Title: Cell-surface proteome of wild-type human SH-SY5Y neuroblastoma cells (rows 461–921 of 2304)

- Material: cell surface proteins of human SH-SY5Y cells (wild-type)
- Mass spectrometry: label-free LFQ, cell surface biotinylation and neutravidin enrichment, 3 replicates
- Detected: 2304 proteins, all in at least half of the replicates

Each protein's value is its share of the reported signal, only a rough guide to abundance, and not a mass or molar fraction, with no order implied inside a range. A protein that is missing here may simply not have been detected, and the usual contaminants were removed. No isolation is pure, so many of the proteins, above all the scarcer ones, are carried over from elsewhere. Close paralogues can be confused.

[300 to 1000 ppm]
gene	known location
ACAT1	mitochondrion
ADAM15	endomembrane system and cell junction
AFG3L2	mitochondrion
ANTXR1	cell membrane and cell projection
ARF4	Golgi and membrane
ARL8A/ARL8B	late endosome membrane and lysosome
ATP11C	cell membrane and endoplasmic reticulum
ATP5F1C	mitochondrion
BCLAF1	cytoplasm and nucleus
CCT4	cytoplasm and melanosome
CCT7	cytoplasm
CLPTM1	membrane
CNPY3	endoplasmic reticulum
COPG1	cytoplasm and Golgi
CPD	cell membrane
CTNNA1	cytoplasm and cytoskeleton
CTSC	lysosome
CTSD	lysosome and melanosome
DDX23	nucleus and chromosome
DECR1	mitochondrion
DLST	mitochondrion and nucleus
DPYSL2	cytoplasm and cytosol
DPYSL3	cytoplasm and cell projection
EEF1G	
EFNB1	cell membrane and membrane raft
EIF4A3	nucleus and cytoplasm
EMC7	endoplasmic reticulum
ENG	cell membrane
ENO1	cytoplasm and cell membrane
ERGIC3	endoplasmic reticulum and Golgi
ERH	nucleus
FAM3C	secreted and cytoplasmic vesicle
FAM98B	nucleus and cytoplasm
FKBP2	endoplasmic reticulum
FKBP4	cytoplasm and cytosol
FKBP9	endoplasmic reticulum
GALNT2	Golgi and secreted
GATD3	mitochondrion
GLS	mitochondrion and cytoplasm
GOLM1	Golgi
GOLM2	membrane
GRSF1	mitochondrion and cytoplasm
H1-10	nucleus and chromosome
HDAC2	nucleus and cytoplasm
HM13	endoplasmic reticulum and membrane
HSD17B12	endoplasmic reticulum
IGSF1	membrane and secreted
LBR	nucleus and endoplasmic reticulum
LRP1	cell membrane and membrane
LRRC8A	cell membrane and lysosome
M6PR	lysosome
MACROH2A1	nucleus and chromosome
MPDU1	membrane
MRPL46	mitochondrion
MXRA8	cell membrane and cell junction
NDUFA2	mitochondrion
NDUFB1	mitochondrion
NDUFB6	mitochondrion
NDUFB8	mitochondrion
NDUFS4	mitochondrion
NDUFS6	mitochondrion
NHP2	nucleus and nucleolus
NME2/NME2P1	cytoplasm and cell projection
NOP56	nucleus and nucleolus
PACC1	cell membrane
PCYOX1	lysosome
PFN1	cytoplasm and cytoskeleton
PLPP3	cell membrane and basolateral cell membrane
PLXNA1	cell membrane
PRDX4	cytoplasm and endoplasmic reticulum
PRPF38B	nucleus
PSIP1	nucleus
PTPRA	cell membrane and cell junction
RAB14	recycling endosome and early endosome membrane
RALY	nucleus
RBM25	nucleus and cytoplasm
RBMX/RBMXL1	nucleus
RPL17	cytoplasm
RPL30	cytoplasm
RPS24	cytoplasm and nucleus
RPS25	cytoplasm
RPS5	cytoplasm and nucleus
RTL1	membrane
RTN3	endoplasmic reticulum and Golgi
SEC61A1	endoplasmic reticulum
SEL1L	endoplasmic reticulum
SEMA4D	cell membrane
SEZ6L2	cell membrane and endoplasmic reticulum
SF3B1	nucleus
SLC26A2	cell membrane and apical cell membrane
SLC35B2	Golgi
SLC38A1	cell membrane
SLC52A2	cell membrane
SREK1	nucleus
SRP19	cytoplasm and nucleus
SRP9	cytoplasm
SRPRB	endoplasmic reticulum
SRRM1	nucleus
TENM4	cell membrane and cell projection
TKT	
TMEM165	Golgi
TMEM43	endoplasmic reticulum and nucleus
TMT1A	lipid droplet and endoplasmic reticulum
TMX4	nucleus and endoplasmic reticulum
TOR1AIP1	nucleus
TTYH3	cell membrane
U2SURP	nucleus
UBA1	cytoplasm and mitochondrion
UGGT1	endoplasmic reticulum
UNC5B	cell membrane and membrane raft
UQCRFS1/UQCRFS1P1	mitochondrion
VCP	cytoplasm and cytosol
YWHAB	cytoplasm and melanosome
YWHAQ	cytoplasm

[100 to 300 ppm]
gene	known location
ABCF1	cytoplasm and nucleus
ACAA2	mitochondrion
ACIN1	nucleus and nucleoplasm
ACOT9	mitochondrion
ACP2	lysosome
ADAM17	cell membrane
ADCYAP1R1	cell membrane
AGK	mitochondrion
ALDOA	cytoplasm and myofibril
ALK	cell membrane
ALPL	cell membrane and extracellular vesicle membrane
ANPEP	cell membrane
ANTXR2	cell membrane and endoplasmic reticulum
ANXA2/ANXA2P2	secreted and extracellular space
AP2A1	cell membrane and membrane
APOOL	mitochondrion
ARCN1	cytoplasm and Golgi
ARF1/ARF3	Golgi and synapse
ATAD3A	mitochondrion
ATP2B1	cell membrane and basolateral cell membrane
ATP5IF1	mitochondrion
ATP5PB	mitochondrion
ATP5PO	mitochondrion
ATP6AP1	endoplasmic reticulum and cytoplasmic vesicle
ATP7A	Golgi and cell membrane
ATRN	cell membrane and secreted
AUP1	endoplasmic reticulum and lipid droplet
B3GAT3	Golgi
BPNT2	Golgi
BRD2	nucleus and chromosome
BRD3	nucleus and chromosome
BTD	secreted and extracellular space
BUB3	nucleus and chromosome
CACNG4	cell membrane
CADM4	membrane
CAND1	cytoplasm and nucleus
CASK	nucleus and cytoplasm
CCAR2	nucleus and cytoplasm
CCT2	cytoplasm
CCT5	cytoplasm and cytoskeleton
CD248	membrane
CD44	cell membrane and cell projection
CDK1	nucleus and cytoplasm
CDS2	endoplasmic reticulum
CENPV	chromosome and centromere
CHD4	nucleus and cytoplasm
CHGA	secreted and cytoplasmic vesicle
CHRM3	cell membrane and postsynaptic cell membrane
CHST14	Golgi
CISD2	endoplasmic reticulum and mitochondrion
CLDND1	cell junction and tight junction
CLIC4	cytoplasm and cytoskeleton
CLMP	cell junction and tight junction
CLPTM1L	endoplasmic reticulum
CLTC	cytoplasmic vesicle membrane and membrane
COLGALT1	endoplasmic reticulum
COPB1	cytoplasm and Golgi
COPB2	cytoplasm and cytosol
COX15	mitochondrion
CPSF6	nucleus and nucleoplasm
DAD1	endoplasmic reticulum
DAP3	mitochondrion
DARS1	cytoplasm and cytosol
DBN1	cytoplasm and cell projection
DCAKD	
DCBLD2	membrane
DCTN1	cytoplasm and cytoskeleton
DDR2	cell membrane
DDX17	nucleus and nucleolus
DDX18	nucleus and nucleolus
DDX39B	nucleus and cytoplasm
DERL1	endoplasmic reticulum
DHCR7	endoplasmic reticulum
DHX30	cytoplasm and mitochondrion
DIDO1	cytoplasm and nucleus
DLAT	mitochondrion
DLD	mitochondrion and nucleus
DNAJC16	endoplasmic reticulum
DPM1	endoplasmic reticulum
DYNC1H1	cytoplasm and cytoskeleton
ECE1	cell membrane
ECHS1	mitochondrion
EEF1D	nucleus
EFTUD2	nucleus
EIF3I	cytoplasm
EIF5A/EIF5AL1	cytoplasm and nucleus
ELAVL1	cytoplasm and nucleus
ELOVL1	endoplasmic reticulum
EMB	cell membrane and synapse
EMD	nucleus
EPHA2	cell membrane and cell projection
EPRS1	cytoplasm and cytosol
ERGIC1	endoplasmic reticulum and Golgi
ERGIC2	endoplasmic reticulum and Golgi
ERLIN2	endoplasmic reticulum
ERP29	endoplasmic reticulum and melanosome
ESYT1	endoplasmic reticulum and cell membrane
EXTL2	endoplasmic reticulum and secreted
EXTL3	endoplasmic reticulum and Golgi
FADS2	endoplasmic reticulum
FAM20B	Golgi
FASN	cytoplasm and melanosome
FLNA	cytoplasm and cell cortex
FLRT3	cell membrane and presynaptic cell membrane
FUS	nucleus
FXR2	cytoplasm and cytoplasmic ribonucleoprotein granule
GAA	lysosome
GALNT13	Golgi
GALNT7	Golgi
GART	
GDAP1	mitochondrion and cytoplasm
GFM1	mitochondrion
GLO1	
GNA13	cell membrane and melanosome
GNAI1	nucleus and cytoplasm
GNG12	cell membrane
GNS	lysosome
GPC1	cell membrane and endosome
GPR107	cell membrane and Golgi
HADH	mitochondrion
HCFC1	cytoplasm and nucleus
HEXB	lysosome and cytoplasmic vesicle
HLA-A/HLA-H	cell membrane and endoplasmic reticulum
HMGB2	nucleus and chromosome
HNRNPAB	nucleus and cytoplasm
HNRNPH3	nucleus
HNRNPR	nucleus and microsome
HNRNPUL1	nucleus
HP1BP3	nucleus and chromosome
HS2ST1	Golgi
HSD17B11	endoplasmic reticulum and lipid droplet
HSP90AB2P	cytoplasm
HSPA1B/HSPA1A	cytoplasm and cytoskeleton
IARS2	mitochondrion
IGF2BP3	nucleus and cytoplasm
IKBIP	endoplasmic reticulum
IL17RD	Golgi and cell membrane
ILF2	nucleus and nucleolus
INA	
INSR	cell membrane and late endosome
IPO5	cytoplasm and nucleus
ISLR2	cell membrane
ISOC1	
ITGA4	membrane
ITGA9	membrane
JAM2	cell membrane and cell junction
KARS1	cytoplasm and cytosol
KHSRP	nucleus and cytoplasm
KIF5B	cytoplasm and cytoskeleton
KPNB1	cytoplasm and nucleus
KTN1	endoplasmic reticulum
LAMP2	lysosome and endosome membrane
LDHA	cytoplasm
LDHB	cytoplasm and mitochondrion
LETM1	mitochondrion
LGALS3BP	secreted and extracellular space
LMAN1	endoplasmic reticulum and Golgi
LRP4	cell membrane
LRPAP1	rough endoplasmic reticulum lumen and endoplasmic reticulum
LRPPRC	mitochondrion and nucleus
LYAR	nucleus and nucleolus
MACROH2A2	nucleus and chromosome
MAGT1	cell membrane and endoplasmic reticulum
MAN1A2	Golgi
MANF	secreted and endoplasmic reticulum
MARCKS	cell membrane and cytoplasm
MCCC2	mitochondrion
MIF	secreted and cytoplasm
MINPP1	endoplasmic reticulum and secreted
MRPL12	mitochondrion
MRPL19	mitochondrion
MRPL21	mitochondrion
MRPL4	mitochondrion
MRPS22	mitochondrion
MRPS26	mitochondrion
MRPS5	mitochondrion
MT-ND4	mitochondrion
MT-ND5	mitochondrion
MYO1C	cytoplasm and nucleus
MYORG	nucleus and endoplasmic reticulum
NCKAP1	cell membrane and cell projection
NCL	nucleus and nucleolus
NCLN	endoplasmic reticulum
NDUFA10	mitochondrion
NDUFA13	mitochondrion and nucleus
NDUFB2	mitochondrion
NDUFB3	mitochondrion
NECTIN3	cell membrane and postsynaptic cell membrane
NEO1	cell membrane
NES	
NME1	cytoplasm and nucleus
NOLC1	nucleus and nucleolus
NOMO1	endoplasmic reticulum
NOP10	nucleus and nucleolus
NOP58	nucleus and nucleolus
NPC1	late endosome membrane and lysosome
NT5DC2	cytoplasm
NUCB2	Golgi and membrane
NUDT21	nucleus and cytoplasm
NUP205	nucleus and nuclear pore complex
NUP93	nucleus and nuclear pore complex
OPA1	mitochondrion
OXCT1	mitochondrion
P3H1	endoplasmic reticulum and secreted
P4HA1	endoplasmic reticulum
PAICS	
PCDH9	cell membrane
PCYOX1L	secreted
PDGFRA	cell membrane and cell projection
PDHA1	mitochondrion
PFKL	cytoplasm
PGK1	cytoplasm and cytosol
PGRMC1	microsome membrane and smooth endoplasmic reticulum membrane
PHGDH	
PIGN	endoplasmic reticulum
PIGT	endoplasmic reticulum
PLPP2	membrane and cell membrane
PMPCB	mitochondrion
PON2	membrane
PPIG	nucleus
PPT1	lysosome and secreted
PRCP	lysosome
PRDX2	cytoplasm
PRDX6	cytoplasm and lysosome
PRKCA	cytoplasm and cell membrane
PRPF19	nucleus and nucleoplasm
PRPF31	nucleus and cajal body
PRPF38A	nucleus
PRPF6	nucleus and nucleoplasm
PRPF8	nucleus
PSMB6	cytoplasm and nucleus
PSMD3	
PTCD3	mitochondrion
PTGER2	cell membrane
PTPRF	membrane
PTPRK	cell junction and adherens junction
RAB10	cytoplasmic vesicle membrane and Golgi
RAB1B	cytoplasm and membrane
RAB7A	cytoplasmic vesicle and phagosome membrane
RAB8A	cell membrane and Golgi
RAP1B/RAP1A/RAP1BL	cell membrane and cytoplasm
RBBP4	nucleus and chromosome
RBM15	nucleus and nucleoplasm
RCN1	endoplasmic reticulum
RCN2	endoplasmic reticulum
RNF150	membrane
RNPS1	nucleus and cytoplasm
ROBO1	cell membrane and cell projection
RPL10A	cytoplasm
RPL27	cytoplasm and cytosol
RPL32	cytoplasm
RPL35	cytoplasm
RPL37A	cytoplasm
RPL38	cytoplasm
RPLP2	
RPS12	cytoplasm and nucleus
RPS13	cytoplasm and nucleus
RSL1D1	nucleus and nucleolus
SACM1L	endoplasmic reticulum and Golgi
SAP18	nucleus and cytoplasm
SARNP	nucleus
SART1	nucleus
SCAMP3	membrane
SCCPDH	
SCO1	mitochondrion
SDC2	membrane
SDCBP	cell junction and focal adhesion
SDF2	secreted
SDHB	mitochondrion
SEC11A	endoplasmic reticulum
SEC22B	endoplasmic reticulum and Golgi
SEC61B	endoplasmic reticulum
SEC62	endoplasmic reticulum
SERINC1	endoplasmic reticulum
SF3A1	nucleus
SF3A2	nucleus
SF3B2	nucleus
SF3B3	nucleus
SFXN3	mitochondrion
SLC19A1	cell membrane and apical cell membrane
SLC20A2	cell membrane and apical cell membrane
SLC25A10	mitochondrion
SLC25A24	mitochondrion
SLC25A4	mitochondrion and membrane
SLC29A2	apical cell membrane and basolateral cell membrane
SLC30A9	mitochondrion and nucleus
SLC38A10	membrane
SLC4A8	apical cell membrane and basolateral cell membrane
SLC5A3	apical cell membrane and basolateral cell membrane
SLC6A2	cell membrane and cell projection
SMARCA4	nucleus
SMC1A	nucleus and chromosome
SMC3	nucleus and chromosome
SNRNP200	nucleus
SON	nucleus
SORCS1	membrane
SPCS3	endoplasmic reticulum
SPTAN1	cytoplasm and cytoskeleton
SPTBN1	cytoplasm and cytoskeleton
SRC	cell membrane and mitochondrion
SRP14	cytoplasm
SRSF7	nucleus and cytoplasm
SSBP1	mitochondrion
SSR4	endoplasmic reticulum
SSRP1	nucleus and nucleolus
SUMO2/SUMO4/SUMO3	nucleus and pml body
SUPT16H	nucleus and chromosome
SURF4	endoplasmic reticulum and Golgi
SYP	cytoplasmic vesicle and secretory vesicle
TARDBP	nucleus and cytoplasm
TBRG4	mitochondrion
TCAF1	cell membrane
TECR	endoplasmic reticulum
TIMM44	mitochondrion
TIMM50	mitochondrion and nucleus
TM9SF2	endosome membrane and Golgi
TMED1	cell membrane and endoplasmic reticulum
TMEM108	membrane and postsynaptic density
TMEM109	nucleus and endoplasmic reticulum
TMEM132A	Golgi and endoplasmic reticulum
TMEM167A	Golgi
TMEM9	lysosome and late endosome membrane
TMEM94	endoplasmic reticulum
TMEM97	rough endoplasmic reticulum membrane and nucleus
TMX1	endoplasmic reticulum and mitochondrion
TMX3	endoplasmic reticulum
TOMM22	mitochondrion
TOMM40	mitochondrion
TOMM70	mitochondrion
TOP2B	nucleus and nucleolus
TPM4	cytoplasm and cytoskeleton
TRIM28	nucleus
TSPAN14	cell membrane
TSPAN9	membrane
TUBB6	cytoplasm and cytoskeleton
TXNDC16	secreted and endoplasmic reticulum
UCHL1	cytoplasm and endoplasmic reticulum
UNC5C	cell membrane and cell surface
USP7	nucleus and cytoplasm
VARS1	
VDAC1	mitochondrion and cell membrane
VKORC1	endoplasmic reticulum
VPS13C	mitochondrion and lipid droplet
XPR1	cell membrane
XRCC6	nucleus and chromosome
YBX1	cytoplasm and nucleus
ZC3HAV1	cytoplasm and nucleus